Mus musculus Dbi Acyl-CoA-binding protein [P31786] (entries 1 to 276 of 552)

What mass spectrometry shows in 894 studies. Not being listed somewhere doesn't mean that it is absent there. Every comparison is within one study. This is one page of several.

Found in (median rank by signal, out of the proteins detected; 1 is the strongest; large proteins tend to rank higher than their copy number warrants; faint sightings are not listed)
- gonadal adipose tissue — no. 8 of 6400 (1 study)
- renal proximal tubule cells — no. 9 of 2000 (1 study)
- kidney abscess (Mus musculus with Staphylococcus aureus) — no. 10 of 2100 (1 study)
- abscess interface (Mus musculus with Staphylococcus aureus) — no. 14 of 2200 (1 study)
- subcutaneous white adipose tissue — no. 27 of 6100 (3 studies, 14 to 200)
- epididymal white adipose tissue — no. 24 of 4800 (5 studies, 8 to 1500)
- orthotopic ovarian tumor — no. 12 of 930 (1 study)
- subcutaneous adipose tissue — no. 34 of 6200 (2 studies, 20 to 48)
- visceral adipose tissue — no. 35 of 6300 (2 studies, 15 to 55)
- astrocytes — no. 40 of 6800 (2 studies, 24 to 57)
- gonadal white adipocytes — no. 43 of 7600 (1 study)
- cortical cultures (Mus musculus with Human alphaherpesvirus 1) — no. 33 of 4100 (1 study)
- cortical cultures — no. 38 of 4200 (1 study)
- pancreatic cancer cells — no. 50 of 7100 (1 study)
- 3T3-L1 adipocytes — no. 39 of 3000 (1 study)
- gonadal white adipose tissue — no. 24 of 1000 (1 study)
- suprachiasmatic nucleus — no. 30 of 1500 (1 study)
- Hepa 1-6 cells — no. 72 of 6100 (2 studies, 9 to 140)
- calvarial osteoblasts — no. 71 of 4800 (1 study)
- cortico-hippocampal neurons — no. 63 of 3800 (1 study)
- primary hepatocytes — no. 79 of 4900 (2 studies, 28 to 130)
- pancreatic cancer organoids — no. 85 of 5100 (1 study)
- kidney cortex — no. 52 of 1700 (2 studies, 5 to 98)
- cortical GFP-negative cells — no. 80 of 3900 (2 studies, 61 to 100)
- brain endothelial cells — no. 95 of 4900 (4 studies, 75 to 260)
- cerebellum — no. 78 of 3200 (12 studies, middle half 49 to 130)
- lung adenocarcinoma cells — no. 110 of 5500 (1 study)
- large intestine — no. 130 of 7300 (1 study)
- liver — no. 100 of 4500 (96 studies, middle half 47 to 370)
- intestinal organoids — no. 100 of 4600 (3 studies, 97 to 260)
- adipose tissue — no. 130 of 6500 (1 study)
- dorsal root ganglion — no. 150 of 7900 (3 studies, 110 to 1700)
- GT1-7 cells — no. 110 of 3700 (1 study)
- Hoxb8-derived macrophages — no. 120 of 4300 (1 study)
- embryonic cerebral cortex — no. 140 of 6200 (2 studies, 120 to 160)
- Renca cells — no. 57 of 920 (1 study)
- spinal cord neural stem cells — no. 140 of 5400 (1 study)
- brainstem — no. 140 of 5000 (2 studies, 110 to 160)
- spinal cord stem cell cultures — no. 140 of 4900 (1 study)
- spermatocytes — no. 180 of 7000 (1 study)
- NCU10K cells — no. 130 of 3600 (1 study)
- immortalized bone marrow-derived macrophages — no. 150 of 4400 (5 studies, 130 to 800)
- bone marrow-derived macrophages (Mus musculus with Mycobacterium avium) — no. 100 of 2100 (1 study)
- stomach — no. 200 of 7700 (3 studies, 180 to 210)
- quadriceps muscle — no. 120 of 3100 (3 studies, 110 to 460)
- lung neutrophils — no. 140 of 3800 (1 study)
- Purkinje cells — no. 120 of 2600 (1 study)
- prostate — no. 130 of 3100 (2 studies, 60 to 210)
- frontal cortex — no. 130 of 2800 (2 studies, 28 to 230)
- small intestine — no. 190 of 6000 (2 studies, 91 to 290)
- hypothalamus — no. 160 of 3900 (9 studies, middle half 130 to 180)
- mast cells — no. 210 of 6600 (1 study)
- granulosa cells — no. 150 of 3200 (1 study)
- oocytes and preimplantation embryos — no. 130 of 2600 (1 study)
- hematopoietic progenitor cells — no. 220 of 6600 (1 study)
- LM3 cells — no. 210 of 5800 (1 study)
- pluripotent stem cells — no. 230 of 7000 (1 study)
- brown adipose tissue — no. 180 of 3800 (12 studies, middle half 100 to 330)
- peritoneal macrophages — no. 240 of 6800 (1 study)
- BMA3.1A7 cells — no. 220 of 5500 (1 study)
- Hoxb8 progenitor cells — no. 210 of 4800 (1 study)
- gastrocnemius muscle — no. 160 of 2700 (7 studies, 110 to 1200)
- BV-2 cells — no. 240 of 6000 (5 studies, 57 to 780)
- cochlea — no. 110 of 1300 (1 study)
- dentate gyrus granule cell layer — no. 190 of 3700 (1 study)
- saliva — no. 160 of 2700 (1 study)
- iKras PDAC cells — no. 230 of 5100 (1 study)
- MutuDC cells — no. 260 of 6400 (1 study)
- forearm bone — no. 260 of 6400 (1 study)
- hippocampal CA pyramidal cell layer — no. 200 of 3800 (1 study)
- reprogrammed hepatocytes — no. 200 of 3800 (1 study)
- aorta — no. 200 of 3600 (5 studies, 140 to 390)
- mammary tumor cells — no. 180 of 2800 (2 studies, 130 to 220)
- spinal cord — no. 190 of 3300 (6 studies, 47 to 400)
- rectus femoris muscle — no. 180 of 2700 (1 study)
- kidney — no. 240 of 4800 (28 studies, middle half 180 to 450)
- C2C12 myoblasts — no. 140 of 1700 (1 study)
- neural stem cells — no. 210 of 3600 (4 studies, 41 to 1600)
- colon tuft cells — no. 100 of 830 (1 study)
- Hoxb8-derived neutrophils — no. 220 of 3900 (1 study)
- intestine — no. 280 of 6000 (4 studies, 35 to 450)
- hepatocytes — no. 210 of 3600 (6 studies, 29 to 3400)
- bone marrow neutrophils — no. 220 of 3700 (2 studies, 210 to 230)
- E0771 cells — no. 300 of 6000 (1 study)
- neural progenitor cells — no. 190 of 2400 (3 studies, 120 to 2600)
- pelvis — no. 300 of 6100 (1 study)
- ventral mesencephalon — no. 150 of 1500 (1 study)
- colonic mucus — no. 160 of 1500 (1 study)
- hippocampal slice culture — no. 170 of 1800 (1 study)
- small cell lung cancer cells — no. 310 of 5700 (1 study)
- medial forebrain bundle — no. 160 of 1500 (1 study)
- soleus muscle — no. 250 of 3500 (8 studies, middle half 96 to 370)
- thymus — no. 380 of 7800 (3 studies, 240 to 870)
- small mesenteric artery — no. 140 of 1100 (1 study)
- cerebral cortex — no. 300 of 4500 (15 studies, middle half 170 to 510)
- cortical astrocytes — no. 270 of 3900 (2 studies, 200 to 350)
- primary neurons — no. 140 of 900 (1 study)
- activated T cells — no. 220 of 2300 (1 study)
- forebrain — no. 310 of 4700 (2 studies, 120 to 500)
- round spermatids — no. 350 of 6100 (2 studies, 280 to 430)
- colon secretory progenitor cells — no. 150 of 1100 (1 study)
- neural retina — no. 360 of 6200 (2 studies, 100 to 620)
- sciatic nerve — no. 340 of 5500 (6 studies, 66 to 1500)
- retina — no. 280 of 3800 (14 studies, middle half 120 to 820)
- pancreas — no. 390 of 7000 (3 studies, 180 to 710)
- liver sinusoidal endothelial cells — no. 370 of 6500 (1 study)
- right ventricle — no. 320 of 4800 (4 studies, 230 to 2400)
- circle of Willis — no. 290 of 4000 (1 study)
- Paneth cells (Mus musculus with Salmonella enterica) — no. 320 of 4600 (1 study)
- cecum — no. 310 of 4200 (1 study)
- colon absorptive progenitor cells — no. 190 of 1600 (1 study)
- brain — no. 330 of 4700 (44 studies, middle half 200 to 800)
- macrophages — no. 360 of 5500 (2 studies, 82 to 640)
- MIN6 cells — no. 440 of 8300 (1 study)
- back skin — no. 290 of 3600 (1 study)
- colon crypt stem cells — no. 200 of 1600 (1 study)
- hippocampus — no. 320 of 4100 (44 studies, middle half 140 to 670)
- cultured hippocampal neurons — no. 330 of 4400 (1 study)
- jejunum — no. 370 of 5400 (3 studies, 330 to 570)
- glomeruli — no. 500 of 9700 (1 study)
- spermatogonia — no. 390 of 5900 (2 studies, 370 to 410)
- striatum — no. 340 of 4600 (8 studies, middle half 240 to 610)
- CD8+ T cells — no. 410 of 6500 (11 studies, middle half 330 to 960)
- liver-recruited macrophages — no. 350 of 4600 (1 study)
- mixed forebrain culture — no. 300 of 3300 (1 study)
- intestinal epithelial cells — no. 440 of 7300 (1 study)
- pericytes — no. 370 of 5000 (1 study)
- ovary — no. 430 of 6900 (2 studies, 160 to 700)
- peripheral nerve — no. 280 of 2900 (1 study)
- somatosensory cortex — no. 83 of 250 (1 study)
- heart — no. 310 of 3400 (34 studies, middle half 220 to 420)
- Paneth cells — no. 360 of 4600 (1 study)
- C2C12 myotubes — no. 330 of 3800 (3 studies, 63 to 580)
- peritoneal exudate cells — no. 370 of 4700 (1 study)
- tibialis anterior muscle — no. 240 of 1900 (4 studies, 93 to 830)
- neuroblastoma tumor — no. 500 of 8200 (2 studies, 160 to 840)
- skeletal muscle — no. 290 of 2800 (17 studies, middle half 210 to 410)
- left ventricle — no. 380 of 4700 (6 studies, 230 to 910)
- seminal vesicle — no. 130 of 560 (1 study)
- hippocampal neurons — no. 470 of 7300 (2 studies, 310 to 630)
- monocytic MDSCs — no. 240 of 1900 (1 study)
- intestinal juice — no. 110 of 360 (1 study)
- dentate gyrus — no. 350 of 3800 (2 studies, 260 to 440)
- heart infarct border zone — no. 310 of 2900 (1 study)
- AML12 cells — no. 370 of 4100 (3 studies, 140 to 420)
- cultured microglia — no. 480 of 7000 (1 study)
- bone marrow monocytes — no. 370 of 4100 (1 study)
- cancer-associated fibroblasts — no. 440 of 5500 (1 study)
- lens fiber cells — no. 280 of 2300 (1 study)
- heart left ventricle — no. 320 of 2900 (7 studies, 250 to 2800)
- intestinal dendritic cells — no. 150 of 580 (1 study)
- femur — no. 380 of 3700 (2 studies, 220 to 530)
- middle cerebral artery — no. 200 of 1100 (1 study)
- skin — no. 320 of 2700 (3 studies, 170 to 470)
- AML cells — no. 470 of 5600 (1 study)
- cortical neurons — no. 460 of 5200 (8 studies, middle half 150 to 1200)
- bone marrow-derived dendritic cells — no. 340 of 2900 (2 studies, 74 to 610)
- microglia — no. 480 of 5600 (10 studies, middle half 200 to 950)
- NIH-3T3 cells — no. 430 of 4600 (8 studies, middle half 330 to 550)
- osteoclasts — no. 380 of 3400 (1 study)
- lung — no. 470 of 5000 (21 studies, middle half 340 to 710)
- colon enterocytes — no. 260 of 1500 (1 study)
- sperm — no. 440 of 4200 (3 studies, 310 to 880)
- cortex — no. 340 of 2500 (5 studies, 61 to 500)
- corpus callosum — no. 480 of 5100 (2 studies, 110 to 860)
- olfactory bulb — no. 390 of 3200 (2 studies, 82 to 690)
- testis — no. 490 of 5200 (9 studies, middle half 420 to 1200)
- caudate putamen — no. 270 of 1500 (1 study)
- motor cortex — no. 320 of 2100 (1 study)
- spleen — no. 590 of 6800 (10 studies, middle half 480 to 890)
- Pfa1 cells — no. 460 of 4100 (1 study)
- muscle — no. 430 of 3500 (2 studies, 330 to 530)
- LSK hematopoietic stem and progenitor cells — no. 290 of 1500 (1 study)
- urine — no. 190 of 620 (4 studies, 110 to 370)
- nucleus accumbens — no. 310 of 1700 (4 studies, 230 to 2900)
- T cells — no. 540 of 5100 (4 studies, 380 to 1200)
- calvaria — no. 510 of 4600 (1 study)
- cardiomyocytes — no. 450 of 3400 (4 studies, 250 to 1400)
- fetal liver HSPCs — no. 470 of 3800 (1 study)
- somites — no. 690 of 7500 (1 study)
- pancreatic islets — no. 610 of 5900 (5 studies, 440 to 5000)
- bone marrow pro/pre-B cells — no. 520 of 4200 (1 study)
- posterior presomitic mesoderm — no. 690 of 7400 (1 study)
- plantaris muscle — no. 140 of 300 (1 study)
- submandibular gland — no. 520 of 3900 (1 study)
- blood plasma (Mus musculus with Candida albicans) — no. 180 of 450 (1 study)
- ileum — no. 520 of 3800 (2 studies, 98 to 950)
- thalamus — no. 610 of 5200 (2 studies, 220 to 990)
- spleen T cells — no. 500 of 3300 (1 study)
- anterior presomitic mesoderm — no. 750 of 7500 (1 study)
- diaphragm — no. 680 of 6100 (1 study)
- CD4+ T cells — no. 700 of 6100 (9 studies, middle half 480 to 980)
- primary myoblasts — no. 640 of 5000 (2 studies, 450 to 820)
- activated splenocytes — no. 640 of 5000 (1 study)
- prefrontal cortex — no. 680 of 5600 (4 studies, 530 to 880)
- neocortex — no. 660 of 5100 (1 study)
- cerebrospinal fluid — no. 300 of 1100 (7 studies, 56 to 380)
- RIL-175 cells — no. 410 of 1900 (1 study)
- pancreatic ductal adenocarcinoma xenograft (Homo sapiens with Mus musculus) — no. 500 of 2800 (1 study)
- bone marrow-derived macrophages — no. 570 of 3600 (13 studies, middle half 230 to 950)
- sublingual gland — no. 590 of 3900 (1 study)
- blood plasma — no. 270 of 800 (6 studies, 170 to 380)
- lung tumor — no. 680 of 5000 (2 studies, 240 to 1100)
- peritoneal mast cells — no. 660 of 4700 (1 study)
- bone marrow inflammatory monocytes — no. 790 of 6700 (1 study)
- tear fluid — no. 350 of 1300 (2 studies, 330 to 370)
- colon — no. 570 of 3300 (10 studies, middle half 320 to 610)
- Ba/F3 cells — no. 710 of 4900 (3 studies, 560 to 2000)
- skin fibroblasts — no. 740 of 5400 (1 study)
- ventral tegmental area — no. 580 of 3200 (1 study)
- Neuro-2a cells — no. 740 of 5200 (4 studies, 400 to 1700)
- cardiac outflow tract — no. 820 of 6200 (1 study)
- extensor digitorum longus muscle — no. 420 of 1600 (1 study)
- embryonic fibroblasts — no. 710 of 4500 (24 studies, middle half 460 to 1100)
- forepaw — no. 620 of 3500 (1 study)
- glomerulus — no. 760 of 5100 (4 studies, 99 to 1900)
- oocytes — no. 480 of 2000 (6 studies, 160 to 1700)
- blood progenitor cells — no. 980 of 8300 (1 study)
- left atrium — no. 790 of 5300 (2 studies, 480 to 1100)
- 2-cell embryo — no. 510 of 2200 (1 study)
- IMG microglial cells — no. 960 of 7700 (2 studies, 300 to 1600)
- right atrium — no. 820 of 5500 (2 studies, 450 to 1200)
- proximal colon — no. 860 of 5900 (1 study)
- embryonic heart ventricle — no. 250 of 500 (1 study)
- CGR8 cells — no. 880 of 6000 (1 study)
- Y1 cells — no. 660 of 3400 (1 study)
- cytotoxic T cells — no. 920 of 6600 (5 studies, 430 to 1500)
- colon epithelial cells — no. 780 of 4700 (5 studies, 380 to 1500)
- blood serum — no. 270 of 550 (2 studies, 120 to 420)
- Pfa1 embryonic fibroblasts — no. 510 of 1900 (1 study)
- bEnd.3 cells — no. 850 of 5300 (2 studies, 540 to 1200)
- paw skin — no. 980 of 6900 (2 studies, 860 to 1100)
- head — no. 900 of 5800 (1 study)
- RAW264.7 cells — no. 740 of 3800 (6 studies, 94 to 1800)
- cortical projection neurons — no. 460 of 1400 (1 study)
- Hoxb8-FL cells — no. 620 of 2600 (1 study)
- embryonic stem cells — no. 860 of 5000 (25 studies, middle half 560 to 1600)
- myeloid-derived suppressor cells — no. 230 of 340 (1 study)
- intestinal crypts — no. 800 of 4100 (1 study)
- distal colon — no. 970 of 6000 (1 study)
- splenic CD4+ T cells — no. 510 of 1700 (1 study)
- alveolar type 2 cells — no. 770 of 3700 (1 study)
- full-grown oocytes — no. 600 of 2200 (1 study)
- lens — no. 710 of 3100 (2 studies, 510 to 920)
- tendon — no. 620 of 2300 (1 study)
- pancreatic beta cells — no. 690 of 2700 (2 studies, 150 to 1200)
- preMegE bone marrow progenitors — no. 870 of 4200 (1 study)
- marginal zone B cells — no. 940 of 4900 (1 study)
- splenic marginal zone B cells — no. 940 of 4900 (1 study)
- γδT17 cells — no. 1100 of 6100 (1 study)
- embryo — no. 1000 of 5400 (2 studies, 700 to 1300)
- gastruloids — no. 1000 of 5000 (1 study)
- CT26 cells — no. 650 of 2100 (1 study)
- flexor digitorum brevis muscle — no. 570 of 1700 (1 study)
- bone marrow — no. 730 of 2600 (5 studies, 140 to 860)
- triceps brachii muscle — no. 630 of 2000 (1 study)
- 1-cell embryo — no. 710 of 2500 (1 study)
- RAW264.7 cells (Mus musculus with Streptococcus suis) — no. 760 of 2800 (1 study)
- alveolar macrophages — no. 920 of 4000 (1 study)
- 4-cell embryo — no. 660 of 2000 (3 studies, 340 to 2600)
- bronchoalveolar lavage fluid — no. 470 of 1100 (3 studies, 120 to 1700)
- trachea — no. 520 of 1300 (1 study)
- mammary xenograft tumor (Homo sapiens with Mus musculus) — no. 1300 of 8100 (1 study)
- B16-F10 cells — no. 1300 of 7400 (1 study)
- colon (Mus musculus with Citrobacter rodentium) — no. 1000 of 4700 (1 study)
- thoracic aorta — no. 1000 of 4400 (2 studies, 340 to 1700)
- hippocampal graft (Homo sapiens with Mus musculus) — no. 1300 of 7600 (1 study)
- brain interstitial fluid — no. 340 of 510 (1 study)
- 8-cell embryo — no. 750 of 2400 (3 studies, 570 to 2500)
- pancreatic epithelial cells — no. 1100 of 5400 (1 study)
- muscle stem cells — no. 1200 of 5900 (2 studies, 690 to 1700)
- aortic root — no. 770 of 2400 (1 study)
- blastocyst — no. 1000 of 4300 (4 studies, 380 to 3300)
- lung fibroblasts — no. 1400 of 7100 (1 study)
- synovial fluid cells — no. 910 of 3100 (1 study)
- immortalized macrophages — no. 1200 of 4900 (1 study)